Title: Pseudomonas putida lpxC UDP-3-O-acyl-N-acetylglucosamine deacetylase [Q88N71]

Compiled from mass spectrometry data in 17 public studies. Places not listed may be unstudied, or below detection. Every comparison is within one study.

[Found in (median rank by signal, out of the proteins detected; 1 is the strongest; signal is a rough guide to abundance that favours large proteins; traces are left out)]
cultured cells	#320 of 2000 (16 studies, middle half 250 to 360)

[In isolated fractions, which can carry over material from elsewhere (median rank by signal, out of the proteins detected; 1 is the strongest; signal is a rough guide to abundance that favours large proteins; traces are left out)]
cultured cells, membranes	#280 of 2400 (1 study)

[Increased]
engineered Pseudomonas putida KT2440 strain 2162 cells; gacA deletion vs parent strain: 1.7x (n=4)

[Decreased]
genome-reduced Pseudomonas putida KT2440 SEM1.4 cells grown on acetate minimal medium; gacA E197K and fabB L77P double mutant vs parental strain, both grown in 100 mM acetate: 1.5x (n=4)

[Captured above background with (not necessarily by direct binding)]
Pseudomonas putida KT2440 cells labeled in situ and enriched on streptavidin; PQQ2 probe vs native PQQ: 3.9x (n=4)
Pseudomonas putida KT2440 cells labeled in situ and enriched on streptavidin; PQQ4 probe vs native PQQ: 2.5x (n=4)